Title: Cupriavidus metallidurans livK1 – Leucine/isoleucine/valine transporter subunit, periplasmic-binding component of ABC superfamily [Q1LKG9]

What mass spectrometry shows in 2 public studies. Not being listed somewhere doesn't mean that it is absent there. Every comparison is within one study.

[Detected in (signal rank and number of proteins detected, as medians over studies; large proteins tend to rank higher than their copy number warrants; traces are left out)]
• cultured cells; no. 12 of 1900 (2 studies, 6 to 17)

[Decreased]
• Cupriavidus metallidurans CH34 cells in mineral water; copper (5 days) vs untreated: 2.1x (n=3)
• Cupriavidus metallidurans CH34 cells in mineral water; copper ions (2 days) vs untreated: 2.3x (n=3)
• Cupriavidus metallidurans CH34 cells in mineral water; copper ions (3 days) vs untreated: 2.8x (n=3)
• Cupriavidus metallidurans CH34 cells in mineral water; copper ions (4 days) vs untreated: 2.9x (n=3)